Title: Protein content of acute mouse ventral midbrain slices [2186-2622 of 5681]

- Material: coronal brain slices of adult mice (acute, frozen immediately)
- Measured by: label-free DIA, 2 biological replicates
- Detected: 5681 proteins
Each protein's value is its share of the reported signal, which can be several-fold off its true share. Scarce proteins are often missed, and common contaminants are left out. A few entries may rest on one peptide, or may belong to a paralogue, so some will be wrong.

Fn3krp (Ketosamine-3-kinase): 51 ppm; Rab9b (Ras-related protein Rab-9B): 51 ppm; F3 (Tissue factor): 51 ppm; Msi2 (RNA-binding protein Musashi homolog 2): 51 ppm; Rbbp4 (Histone-binding protein RBBP4): 51 ppm; Kpna1 (Importin subunit alpha-5): 51 ppm; Lbh (Protein LBH): 51 ppm; Itfg1 (T-cell immunomodulatory protein): 51 ppm; Tmed10 (Transmembrane emp24 domain-containing protein 10): 51 ppm; Pts (6-pyruvoyl tetrahydrobiopterin synthase): 51 ppm; Specc1 (Cytospin-B): 51 ppm; Prune1 (Exopolyphosphatase PRUNE1): 51 ppm; Slc39a12 (Zinc transporter ZIP12): 51 ppm; Smarcad1 (SWI/SNF-related matrix-associated actin-dependent regulator of chromatin subfamily A containing DEAD/H box 1): 51 ppm; Crat (Carnitine O-acetyltransferase): 50 ppm; Tbcd (Tubulin-specific chaperone D): 50 ppm; Acads (Short-chain specific acyl-CoA dehydrogenase, mitochondrial): 50 ppm; Lrrc47 (Leucine-rich repeat-containing protein 47): 50 ppm.
Ccny (Cyclin-Y): 50 ppm; Rraga (Ras-related GTP-binding protein A): 50 ppm; Fhl1 (Four and a half LIM domains protein 1): 50 ppm; Bcas3 (BCAS3 microtubule associated cell migration factor): 50 ppm; Adam11 (Disintegrin and metalloproteinase domain-containing protein 11): 50 ppm; Nlgn3 (Neuroligin-3): 50 ppm; Gabarapl1 (Gamma-aminobutyric acid receptor-associated protein-like 1): 50 ppm; Cdc42ep1 (Cdc42 effector protein 1): 50 ppm; Trmt112 (Multifunctional methyltransferase subunit TRM112-like protein): 50 ppm; Ruvbl2 (RuvB-like 2): 50 ppm; Tsc22d4 (TSC22 domain family protein 4): 50 ppm; Serpine2 (Glia-derived nexin): 50 ppm; Rbp1 (Retinol-binding protein 1): 50 ppm; Dlg3 (Disks large homolog 3): 50 ppm; Kcnc1 (Voltage-gated potassium channel KCNC1): 50 ppm; Commd2 (COMM domain-containing protein 2): 50 ppm; Iqsec3 (IQ motif and SEC7 domain-containing protein 3): 50 ppm; Trim9 (E3 ubiquitin-protein ligase TRIM9): 50 ppm.
Impdh2 (Inosine-5'-monophosphate dehydrogenase 2): 49 ppm; Hip1r (Huntingtin-interacting protein 1-related protein): 49 ppm; Smcr8 (Guanine nucleotide exchange protein SMCR8): 49 ppm; Lsm6 (U6 snRNA-associated Sm-like protein LSm6): 49 ppm; Cbx3 (Chromobox protein homolog 3): 49 ppm; Arsb (Arylsulfatase B): 49 ppm; Lamp2 (Lysosome-associated membrane glycoprotein 2): 49 ppm; Mtnd5 (NADH-ubiquinone oxidoreductase chain 5): 49 ppm; Cpne9 (Copine-9): 49 ppm; Nop56 (Nucleolar protein 56): 49 ppm; Cacnb4 (Voltage-dependent L-type calcium channel subunit beta-4): 49 ppm; Diaph2 (Protein diaphanous homolog 2): 49 ppm; Bles03 (UPF0696 protein C11orf68 homolog): 49 ppm; Adcyap1r1 (Pituitary adenylate cyclase-activating polypeptide type I receptor): 49 ppm; Emb (Embigin): 49 ppm; Eif4a3 (Eukaryotic initiation factor 4A-III): 49 ppm; Msra (Mitochondrial peptide methionine sulfoxide reductase): 49 ppm; Scn1a (Sodium channel protein type 1 subunit alpha): 49 ppm.
Csnk1a1 (Casein kinase I isoform alpha): 49 ppm; Rragc (Ras-related GTP-binding protein C): 48 ppm; Plaa (Phospholipase A-2-activating protein): 48 ppm; Ctnnd1 (Catenin delta-1): 48 ppm; Anp32b (Acidic leucine-rich nuclear phosphoprotein 32 family member B): 48 ppm; Nisch (Nischarin): 48 ppm; Rras (Ras-related protein R-Ras): 48 ppm; Pex14 (Peroxisomal membrane protein PEX14): 48 ppm; Ptges2 (Prostaglandin E synthase 2): 48 ppm; Vti1b (Vesicle transport through interaction with t-SNAREs homolog 1B): 48 ppm; Sdcbp (Syntenin-1): 48 ppm; Exoc4 (Exocyst complex component 4): 48 ppm; Coa7 (Cytochrome c oxidase assembly factor 7): 48 ppm; Hdac11 (Histone deacetylase 11): 48 ppm; Tm9sf2 (Transmembrane 9 superfamily member 2): 48 ppm; Slc6a4 (Sodium-dependent serotonin transporter): 48 ppm; Kpna6 (Importin subunit alpha-7): 48 ppm; Mtmr2 (Phosphatidylinositol-3,5-bisphosphate 3-phosphatase MTMR2): 48 ppm.
Rabggtb (Geranylgeranyl transferase type-2 subunit beta): 48 ppm; U2af1 (Splicing factor U2AF 35 kDa subunit): 48 ppm; Acbd6 (Acyl-CoA-binding domain-containing protein 6): 48 ppm; Grm2 (Metabotropic glutamate receptor 2): 48 ppm; Txndc5 (Thioredoxin domain-containing protein 5): 48 ppm; Dnajb11 (DnaJ homolog subfamily B member 11): 48 ppm; Sap18 (Histone deacetylase complex subunit SAP18): 48 ppm; Cox7a1 (Cytochrome c oxidase subunit 7A1, mitochondrial): 47 ppm; Eipr1 (EARP and GARP complex-interacting protein 1): 47 ppm; Macroh2a2 (Core histone macro-H2A.2): 47 ppm; Prkra (Interferon-inducible double-stranded RNA-dependent protein kinase activator A): 47 ppm; Eif4g1 (Eukaryotic translation initiation factor 4 gamma 1): 47 ppm; Hcn1 (Potassium/sodium hyperpolarization-activated cyclic nucleotide-gated channel 1): 47 ppm; Vwa8 (von Willebrand factor A domain-containing protein 8): 47 ppm; Rp2 (Protein XRP2): 47 ppm; Lingo1 (Leucine-rich repeat and immunoglobulin-like domain-containing nogo receptor-interacting protein 1): 47 ppm; Ahi1 (Jouberin): 47 ppm; Dctn5 (Dynactin subunit 5): 47 ppm.
Akr1b8 (Aldose reductase-related protein 2): 47 ppm; Stard10 (START domain-containing protein 10): 47 ppm; Nudt5 (ADP-sugar pyrophosphatase): 47 ppm; Armc6 (Armadillo repeat-containing protein 6): 47 ppm; Nptxr (Neuronal pentraxin receptor): 47 ppm; Homer1 (Homer protein homolog 1): 47 ppm; Coasy (Bifunctional coenzyme A synthase): 47 ppm; Uba2 (SUMO-activating enzyme subunit 2): 47 ppm; Cdipt (CDP-diacylglycerol--inositol 3-phosphatidyltransferase): 47 ppm; Vps28 (Vacuolar protein sorting-associated protein 28 homolog): 46 ppm; Arhgdib (Rho GDP-dissociation inhibitor 2): 46 ppm; Npc2 (NPC intracellular cholesterol transporter 2): 46 ppm; Adgrl1 (Adhesion G protein-coupled receptor L1): 46 ppm; Snx4 (Sorting nexin-4): 46 ppm; Fn3k (Fructosamine-3-kinase): 46 ppm; Rapgef4 (Rap guanine nucleotide exchange factor 4): 46 ppm; Grk2 (Beta-adrenergic receptor kinase 1): 46 ppm; Tubg1 (Tubulin gamma-1 chain): 46 ppm.
Rangap1 (Ran GTPase-activating protein 1): 46 ppm; Uchl5 (Ubiquitin carboxyl-terminal hydrolase isozyme L5): 46 ppm; Emc1 (ER membrane protein complex subunit 1): 46 ppm; Adprs (ADP-ribosylhydrolase ARH3): 46 ppm; Itm2c (Integral membrane protein 2C): 46 ppm; Psph (Phosphoserine phosphatase): 46 ppm; Ube2z (Ubiquitin-conjugating enzyme E2 Z): 46 ppm; Arf2 (ADP-ribosylation factor 2): 46 ppm; Vamp7 (Vesicle-associated membrane protein 7): 46 ppm; Cit (Citron Rho-interacting kinase): 46 ppm; Rtn4ip1 (NAD(P)H oxidoreductase RTN4IP1, mitochondrial): 46 ppm; Fyn (Tyrosine-protein kinase Fyn): 46 ppm; Farsa (Phenylalanine--tRNA ligase alpha subunit): 46 ppm; Uqcc1 (Ubiquinol-cytochrome c reductase complex assembly factor 1): 46 ppm; Mindy1 (Ubiquitin carboxyl-terminal hydrolase MINDY-1): 46 ppm; Eif3l (Eukaryotic translation initiation factor 3 subunit L): 46 ppm; Ttpal (Alpha-tocopherol transfer protein-like): 45 ppm; Xpo7 (Exportin-7): 45 ppm.
Slc6a7 (Sodium-dependent proline transporter): 45 ppm; Dpm1 (Dolichol-phosphate mannosyltransferase subunit 1): 45 ppm; Tacc1 (Transforming acidic coiled-coil-containing protein 1): 45 ppm; Arfip2 (Arfaptin-2): 45 ppm; Ptbp2 (Polypyrimidine tract-binding protein 2): 45 ppm; Mtmr9 (Myotubularin-related protein 9): 45 ppm; Lypla1 (Acyl-protein thioesterase 1): 45 ppm; Tbcc (Tubulin-specific chaperone C): 45 ppm; Adgrl3 (Adhesion G protein-coupled receptor L3): 45 ppm; Eif3d (Eukaryotic translation initiation factor 3 subunit D): 45 ppm; Glg1 (Golgi apparatus protein 1): 45 ppm; Eif3k (Eukaryotic translation initiation factor 3 subunit K): 45 ppm; Cul1 (Cullin homolog 1): 45 ppm; Ptrh2 (Peptidyl-tRNA hydrolase 2, mitochondrial): 45 ppm; Tbc1d17 (TBC1 domain family member 17): 45 ppm; Abcb9 (ABC-type oligopeptide transporter ABCB9): 45 ppm; Rpl27 (Large ribosomal subunit protein eL27): 45 ppm; Olfm1 (Noelin): 45 ppm.
Gfra1 (GDNF family receptor alpha-1): 45 ppm; Cisd3 (CDGSH iron-sulfur domain-containing protein 3, mitochondrial): 45 ppm; Eif3a (Eukaryotic translation initiation factor 3 subunit A): 45 ppm; Syt3 (Synaptotagmin-3): 45 ppm; Brox (BRO1 domain-containing protein BROX): 45 ppm; Sos1 (Son of sevenless homolog 1): 44 ppm; Vps13c (Intermembrane lipid transfer protein VPS13C): 44 ppm; Stmn2 (Stathmin-2): 44 ppm; Serinc3 (Serine incorporator 3): 44 ppm; Slc20a2 (Sodium-dependent phosphate transporter 2): 44 ppm; Ptprn (Receptor-type tyrosine-protein phosphatase-like N): 44 ppm; Mettl26 (Methyltransferase-like 26): 44 ppm; Eps15 (Epidermal growth factor receptor substrate 15): 44 ppm; Agrn (Agrin): 44 ppm; Aida (Axin interactor, dorsalization-associated protein): 44 ppm; Cdc42ep4 (Cdc42 effector protein 4): 44 ppm; Gmds (GDP-mannose 4,6 dehydratase): 44 ppm; Stoml2 (Stomatin-like protein 2, mitochondrial): 44 ppm.
Ccdc6 (Coiled-coil domain-containing protein 6): 44 ppm; Eif3b (Eukaryotic translation initiation factor 3 subunit B): 44 ppm; Arhgap5 (Rho GTPase-activating protein 5): 44 ppm; Flad1 (FAD synthase): 44 ppm; Slc27a1 (Long-chain fatty acid transport protein 1): 44 ppm; Rimbp2 (RIMS-binding protein 2): 44 ppm; Tusc2 (Tumor suppressor candidate 2): 44 ppm; Tatdn1 (Deoxyribonuclease TATDN1): 44 ppm; Gabrg2 (Gamma-aminobutyric acid receptor subunit gamma-2): 44 ppm; Gnal (Guanine nucleotide-binding protein G(olf) subunit alpha): 44 ppm; Tstd3 (Thiosulfate sulfurtransferase/rhodanese-like domain-containing protein 3): 44 ppm; Ciapin1 (Anamorsin): 44 ppm; Rab33b (Ras-related protein Rab-33B): 44 ppm; Tsg101 (Tumor susceptibility gene 101 protein): 43 ppm; Sec62 (Translocation protein SEC62): 43 ppm; Rab12 (Ras-related protein Rab-12): 43 ppm; Coro2a (Coronin-2A): 43 ppm; Tmem11 (Transmembrane protein 11, mitochondrial): 43 ppm.
Slc30a1 (Proton-coupled zinc antiporter SLC30A1): 43 ppm; Smyd5 (Protein-lysine N-trimethyltransferase SMYD5): 43 ppm; Slk (STE20-like serine/threonine-protein kinase): 43 ppm; Abcb1a (ATP-dependent translocase ABCB1): 43 ppm; Acss1 (Acetyl-coenzyme A synthetase 2-like, mitochondrial): 43 ppm; Arcn1 (Coatomer subunit delta): 43 ppm; Coa6 (Cytochrome c oxidase assembly factor 6 homolog): 43 ppm; Dnajb4 (DnaJ homolog subfamily B member 4): 43 ppm; Srp54 (Signal recognition particle subunit SRP54): 43 ppm; Elfn2 (Protein phosphatase 1 regulatory subunit 29): 43 ppm; Slc39a10 (Zinc transporter ZIP10): 43 ppm; Ptpn9 (Tyrosine-protein phosphatase non-receptor type 9): 43 ppm; Itih3 (Inter-alpha-trypsin inhibitor heavy chain H3): 43 ppm; Ntrk2 (BDNF/NT-3 growth factors receptor): 43 ppm; Tmem33 (Transmembrane protein 33): 43 ppm; Uap1l1 (UDP-N-acetylhexosamine pyrophosphorylase-like protein 1): 43 ppm; Tnik (Traf2 and NCK-interacting protein kinase): 43 ppm; Afdn (Afadin): 43 ppm.
Prepl (Prolyl endopeptidase-like): 43 ppm; Trappc2l (Trafficking protein particle complex subunit 2-like protein): 43 ppm; Asns (Asparagine synthetase [glutamine-hydrolyzing]): 43 ppm; Gria3 (Glutamate receptor 3): 43 ppm; Cetn2 (Centrin-2): 43 ppm; Nme3 (Nucleoside diphosphate kinase 3): 43 ppm; Eif1a (Eukaryotic translation initiation factor 1A): 43 ppm; Mpdu1 (Mannose-P-dolichol utilization defect 1 protein): 43 ppm; Arfgef2 (Brefeldin A-inhibited guanine nucleotide-exchange protein 2): 43 ppm; Chmp3 (Charged multivesicular body protein 3): 43 ppm; Scarb2 (Lysosome membrane protein 2): 43 ppm; Ampd3 (AMP deaminase 3): 42 ppm; Eif2s3x (Eukaryotic translation initiation factor 2 subunit 3, X-linked): 42 ppm; Rem2 (GTP-binding protein REM 2): 42 ppm; Lrrc8a (Volume-regulated anion channel subunit LRRC8A): 42 ppm; Pgm3 (Phosphoacetylglucosamine mutase): 42 ppm; Srgap2 (SLIT-ROBO Rho GTPase-activating protein 2): 42 ppm; Rims1 (Regulating synaptic membrane exocytosis protein 1): 42 ppm.
Dcps (m7GpppX diphosphatase): 42 ppm; Rnf126 (E3 ubiquitin-protein ligase RNF126): 42 ppm; Des (Desmin): 42 ppm; Gak (Cyclin-G-associated kinase): 42 ppm; Ly6c1 (Lymphocyte antigen 6C1): 42 ppm; Adcy8 (Adenylate cyclase type 8): 42 ppm; Chmp2a (Charged multivesicular body protein 2a): 42 ppm; Safb (Scaffold attachment factor B1): 42 ppm; Etf1 (Eukaryotic peptide chain release factor subunit 1): 42 ppm; Chga (Chromogranin-A): 42 ppm; Pip4k2c (Phosphatidylinositol 5-phosphate 4-kinase type-2 gamma): 42 ppm; Lamp1 (Lysosome-associated membrane glycoprotein 1): 42 ppm; Txndc12 (Thioredoxin domain-containing protein 12): 42 ppm; Hccs (Holocytochrome c-type synthase): 42 ppm; Rapgef2 (Rap guanine nucleotide exchange factor 2): 42 ppm; Bnip3l (BCL2/adenovirus E1B 19 kDa protein-interacting protein 3-like): 42 ppm; Exog (Nuclease EXOG, mitochondrial): 42 ppm; Arf6 (ADP-ribosylation factor 6): 42 ppm.
Cadps2 (Calcium-dependent secretion activator 2): 42 ppm; Scai (Protein SCAI): 42 ppm; Dpm3 (Dolichol-phosphate mannosyltransferase subunit 3): 42 ppm; Copb2 (Coatomer subunit beta'): 42 ppm; Vcpip1 (Deubiquitinating protein VCPIP1): 41 ppm; Eif3c (Eukaryotic translation initiation factor 3 subunit C): 41 ppm; Uggt1 (UDP-glucose:glycoprotein glucosyltransferase 1): 41 ppm; Rmdn1 (Regulator of microtubule dynamics protein 1): 41 ppm; Ctsl (Procathepsin L): 41 ppm; Pbdc1 (Protein PBDC1): 41 ppm; Sqstm1 (Sequestosome-1): 41 ppm; Pten (Phosphatidylinositol 3,4,5-trisphosphate 3-phosphatase and dual-specificity protein phosphatase PTEN): 41 ppm; Cacng2 (Voltage-dependent calcium channel gamma-2 subunit): 41 ppm; Rabep1 (Rab GTPase-binding effector protein 1): 41 ppm; Lman2 (Vesicular integral-membrane protein VIP36): 41 ppm; Acot2 (Acyl-coenzyme A thioesterase 2, mitochondrial): 41 ppm; Slc35d3 (Solute carrier family 35 member D3): 41 ppm; Sub1 (Activated RNA polymerase II transcriptional coactivator p15): 41 ppm.
Hnrnpf (Heterogeneous nuclear ribonucleoprotein F): 41 ppm; Sspn (Sarcospan): 41 ppm; Vps11 (Vacuolar protein sorting-associated protein 11 homolog): 41 ppm; Hmgn2 (Non-histone chromosomal protein HMG-17): 41 ppm; Acsf3 (Malonate--CoA ligase ACSF3, mitochondrial): 41 ppm; Rasal1 (RasGAP-activating-like protein 1): 41 ppm; Ubap2l (Ubiquitin-associated protein 2-like): 41 ppm; Hook3 (Protein Hook homolog 3): 41 ppm; Bcs1l (Mitochondrial chaperone BCS1): 41 ppm; Crtc1 (CREB-regulated transcription coactivator 1): 41 ppm; Wipi2 (WD repeat domain phosphoinositide-interacting protein 2): 41 ppm; Pacs2 (Phosphofurin acidic cluster sorting protein 2): 41 ppm; Sbf1 (Myotubularin-related protein 5): 41 ppm; Rab8b (Ras-related protein Rab-8B): 41 ppm; Urod (Uroporphyrinogen decarboxylase): 41 ppm; Trnt1 (CCA tRNA nucleotidyltransferase 1, mitochondrial): 41 ppm; Rgs17 (Regulator of G-protein signaling 17): 40 ppm; Ap3s2 (AP-3 complex subunit sigma-2): 40 ppm.
Ggps1 (Geranylgeranyl pyrophosphate synthase): 40 ppm; Mtss2 (Protein MTSS 2): 40 ppm; Htt (Huntingtin): 40 ppm; Stmn3 (Stathmin-3): 40 ppm; Pdzd8 (PDZ domain-containing protein 8): 40 ppm; Slc7a10 (Asc-type amino acid transporter 1): 40 ppm; Cdc42bpb (Serine/threonine-protein kinase MRCK beta): 40 ppm; Dctn6 (Dynactin subunit 6): 40 ppm; Epha4 (Ephrin type-A receptor 4): 40 ppm; Ppm1b (Protein phosphatase 1B): 40 ppm; Slc25a46 (Mitochondrial outer membrane protein SLC25A46): 40 ppm; Acss2 (Acetyl-coenzyme A synthetase, cytoplasmic): 40 ppm; Abce1 (ATP-binding cassette sub-family E member 1): 40 ppm; Unc13a (Protein unc-13 homolog A): 40 ppm; Tpp1 (Tripeptidyl-peptidase 1): 40 ppm; Bzw1 (eIF5-mimic protein 2): 40 ppm; Efl1 (Elongation factor-like GTPase 1): 40 ppm; Rundc3a (RUN domain-containing protein 3A): 40 ppm.
Rbm14 (RNA-binding protein 14): 40 ppm; Pmpca (Mitochondrial-processing peptidase subunit alpha): 40 ppm; Prkar1b (cAMP-dependent protein kinase type I-beta regulatory subunit): 40 ppm; Prkaa1 (5'-AMP-activated protein kinase catalytic subunit alpha-1): 40 ppm; Plxna1 (Plexin-A1): 40 ppm; rpl36a (Large ribosomal subunit protein eL42): 40 ppm; Sparc (SPARC): 40 ppm; Synrg (Synergin gamma): 40 ppm; Chl1 (Neural cell adhesion molecule L1-like protein): 40 ppm; Cbln1 (Cerebellin-1): 40 ppm; Ptp4a2 (Protein tyrosine phosphatase type IVA 2): 40 ppm; Vamp3 (Vesicle-associated membrane protein 3): 40 ppm; Dock4 (Dedicator of cytokinesis protein 4): 40 ppm; Qars1 (Glutamine--tRNA ligase): 40 ppm; RTRAF (RNA transcription, translation and transport factor protein): 40 ppm; Abcb8 (Mitochondrial potassium channel ATP-binding subunit): 40 ppm; Cbr4 (3-oxoacyl-[acyl-carrier-protein] reductase): 40 ppm; Fxr2 (RNA-binding protein FXR2): 39 ppm.
Lamtor1 (Ragulator complex protein LAMTOR1): 39 ppm; Sort1 (Sortilin): 39 ppm; Calcoco1 (Calcium-binding and coiled-coil domain-containing protein 1): 39 ppm; Sbds (Ribosome maturation protein SBDS): 39 ppm; Ergic1 (Endoplasmic reticulum-Golgi intermediate compartment protein 1): 39 ppm; Mtres1 (Mitochondrial transcription rescue factor 1): 39 ppm; Commd10 (COMM domain-containing protein 10): 39 ppm; Exoc2 (Exocyst complex component 2): 39 ppm; Gfra2 (GDNF family receptor alpha-2): 39 ppm; Exoc5 (Exocyst complex component 5): 39 ppm; Dap3 (Small ribosomal subunit protein mS29): 39 ppm; Dip2a (Disco-interacting protein 2 homolog A): 39 ppm; Strn4 (Striatin-4): 39 ppm; Svop (Synaptic vesicle 2-related protein): 39 ppm; Pde6d (Retinal rod rhodopsin-sensitive cGMP 3',5'-cyclic phosphodiesterase subunit delta): 39 ppm; Srpk2 (SRSF protein kinase 2): 39 ppm; Spon1 (Spondin-1): 39 ppm; Rasa3 (Ras GTPase-activating protein 3): 39 ppm.
Rfk (Riboflavin kinase): 39 ppm; Syngap1 (Ras/Rap GTPase-activating protein SynGAP): 39 ppm; Scfd1 (Sec1 family domain-containing protein 1): 39 ppm; Plcl2 (Inactive phospholipase C-like protein 2): 39 ppm; Slc25a10 (Mitochondrial dicarboxylate carrier): 39 ppm; Clstn1 (Calsyntenin-1): 39 ppm; Naa15 (N-alpha-acetyltransferase 15, NatA auxiliary subunit): 39 ppm; Tcea1 (Transcription elongation factor A protein 1): 39 ppm; Mpst (3-mercaptopyruvate sulfurtransferase): 39 ppm; Ppil1 (Peptidyl-prolyl cis-trans isomerase-like 1): 39 ppm; Eea1 (Early endosome antigen 1): 39 ppm; Cartpt (Cocaine- and amphetamine-regulated transcript protein): 39 ppm; Rasgrf2 (Ras-specific guanine nucleotide-releasing factor 2): 39 ppm; Atxn2l (Ataxin-2-like protein): 38 ppm; Fmnl2 (Formin-like protein 2): 38 ppm; Scn3b (Sodium channel regulatory subunit beta-3): 38 ppm; Mical3 ([F-actin]-monooxygenase MICAL3): 38 ppm; Lrpap1 (Alpha-2-macroglobulin receptor-associated protein): 38 ppm.
Ermp1 (Endoplasmic reticulum metallopeptidase 1): 38 ppm; Grk3 (G protein-coupled receptor kinase 3): 38 ppm; Usp15 (Ubiquitin carboxyl-terminal hydrolase 15): 38 ppm; Cars1 (Cysteine--tRNA ligase, cytoplasmic): 38 ppm; Camsap3 (Calmodulin-regulated spectrin-associated protein 3): 38 ppm; Scg3 (Secretogranin-3): 38 ppm; Cacng8 (Voltage-dependent calcium channel gamma-8 subunit): 38 ppm; Ttyh2 (Protein tweety homolog 2): 38 ppm; Gbe1 (1,4-alpha-glucan-branching enzyme): 38 ppm; Fam169a (Soluble lamin-associated protein of 75 kDa): 38 ppm; Diras1 (GTP-binding protein Di-Ras1): 38 ppm; Emc8 (ER membrane protein complex subunit 8): 38 ppm; Pdp1 ([Pyruvate dehydrogenase [acetyl-transferring]]-phosphatase 1, mitochondrial): 38 ppm; Syt6 (Synaptotagmin-6): 38 ppm; Dag1 (Dystroglycan 1): 38 ppm; Ipo9 (Importin-9): 38 ppm; Rab15 (Ras-related protein Rab-15): 38 ppm; Eif4g2 (Eukaryotic translation initiation factor 4 gamma 2): 38 ppm.
Cacna1a (Voltage-dependent P/Q-type calcium channel subunit alpha-1A): 37 ppm; Ubxn1 (UBX domain-containing protein 1): 37 ppm; Dhx15 (ATP-dependent RNA helicase DHX15): 37 ppm; Eif3h (Eukaryotic translation initiation factor 3 subunit H): 37 ppm; Baiap3 (BAI1-associated protein 3): 37 ppm; Cttnbp2 (Cortactin-binding protein 2): 37 ppm; Bpgm (Bisphosphoglycerate mutase): 37 ppm; Agfg1 (Arf-GAP domain and FG repeat-containing protein 1): 37 ppm; Mboat7 (Membrane-bound acylglycerophosphatidylinositol O-acyltransferase MBOAT7): 37 ppm; Them6 (Protein THEM6): 37 ppm; Slc25a23 (Mitochondrial adenyl nucleotide antiporter SLC25A23): 37 ppm; Vti1a (Vesicle transport through interaction with t-SNAREs homolog 1A): 37 ppm; Thrap3 (Thyroid hormone receptor-associated protein 3): 37 ppm; Apbb1 (Amyloid beta precursor protein binding family B member 1): 37 ppm; Nectin1 (Nectin-1): 37 ppm; Arfgef3 (Brefeldin A-inhibited guanine nucleotide-exchange protein 3): 37 ppm; Ptprs (Receptor-type tyrosine-protein phosphatase S): 37 ppm; Sh2d5 (SH2 domain-containing protein 5): 37 ppm.
Mb21d2 (Nucleotidyltransferase MB21D2): 37 ppm; Retreg2 (Reticulophagy regulator 2): 37 ppm; Plcg1 (1-phosphatidylinositol 4,5-bisphosphate phosphodiesterase gamma-1): 37 ppm; Smdt1 (Essential MCU regulator, mitochondrial): 37 ppm; Gnpda1 (Glucosamine-6-phosphate deaminase 1): 37 ppm; Plgrkt (Plasminogen receptor (KT)): 37 ppm; Stim1 (Stromal interaction molecule 1): 37 ppm; Mars1 (Methionine--tRNA ligase, cytoplasmic): 37 ppm; Cbarp (Voltage-dependent calcium channel beta subunit-associated regulatory protein): 37 ppm; Ngef (Ephexin-1): 37 ppm; Plxnb1 (Plexin-B1): 37 ppm; Fam98b (Protein FAM98B): 37 ppm; Mtor (Serine/threonine-protein kinase mTOR): 37 ppm; Plxnd1 (Plexin-D1): 37 ppm; Anp32e (Acidic leucine-rich nuclear phosphoprotein 32 family member E): 37 ppm; Plppr1 (Phospholipid phosphatase-related protein type 1): 37 ppm; Ppp1r12c (Protein phosphatase 1 regulatory subunit 12C): 37 ppm; Tmed9 (Transmembrane emp24 domain-containing protein 9): 36 ppm.
Cpsf6 (Cleavage and polyadenylation specificity factor subunit 6): 36 ppm; Sar1a (Small COPII coat GTPase SAR1A): 36 ppm; Lztfl1 (Leucine zipper transcription factor-like protein 1): 36 ppm; Ccdc177 (Coiled-coil domain-containing protein 177): 36 ppm; Trappc1 (Trafficking protein particle complex subunit 1): 36 ppm; Wdfy1 (WD repeat and FYVE domain-containing protein 1): 36 ppm; Cpt2 (Carnitine O-palmitoyltransferase 2, mitochondrial): 36 ppm; Huwe1 (E3 ubiquitin-protein ligase HUWE1): 36 ppm; Dnajb6 (DnaJ homolog subfamily B member 6): 36 ppm; Pmm2 (Phosphomannomutase 2): 36 ppm; Eif3m (Eukaryotic translation initiation factor 3 subunit M): 36 ppm; Trappc4 (Trafficking protein particle complex subunit 4): 36 ppm; Esyt1 (Extended synaptotagmin-1): 36 ppm; Gnb3 (Guanine nucleotide-binding protein G(I)/G(S)/G(T) subunit beta-3): 36 ppm, detected in 1 of 2; Dcun1d1 (DCN1-like protein 1): 36 ppm; Lama5 (Laminin subunit alpha-5): 36 ppm; Sh3kbp1 (SH3 domain-containing kinase-binding protein 1): 36 ppm; Dgke (Diacylglycerol kinase epsilon): 36 ppm.
Txnrd2 (Thioredoxin reductase 2, mitochondrial): 36 ppm; Camkk2 (Calcium/calmodulin-dependent protein kinase kinase 2): 36 ppm; Arl2 (ADP-ribosylation factor-like protein 2): 36 ppm; Hdlbp (Vigilin): 36 ppm; Selenom (Selenoprotein M): 36 ppm; Znf706 (Zinc finger protein 706): 36 ppm; Eif3i (Eukaryotic translation initiation factor 3 subunit I): 36 ppm; Smarca5 (SWI/SNF-related matrix-associated actin-dependent regulator of chromatin subfamily A member 5): 36 ppm; Trp53i11 (Tumor protein p53-inducible protein 11): 36 ppm; Tnpo3 (Transportin-3): 36 ppm; Dcaf7 (DDB1- and CUL4-associated factor 7): 36 ppm; Gapvd1 (GTPase-activating protein and VPS9 domain-containing protein 1): 36 ppm; Fam98a (Protein FAM98A): 36 ppm; Rgs7bp (Regulator of G-protein signaling 7-binding protein): 36 ppm; Hdhd3 (Haloacid dehalogenase-like hydrolase domain-containing protein 3): 36 ppm; Relch (RAB11-binding protein RELCH): 36 ppm; Trappc9 (Trafficking protein particle complex subunit 9): 36 ppm; Tmem160 (Transmembrane protein 160): 35 ppm.
Mrps15 (Small ribosomal subunit protein uS15m): 35 ppm; Prkcq (Protein kinase C theta type): 35 ppm; Upf1 (Regulator of nonsense transcripts 1): 35 ppm; Crbn (Protein cereblon): 35 ppm; Rptn (Repetin): 35 ppm.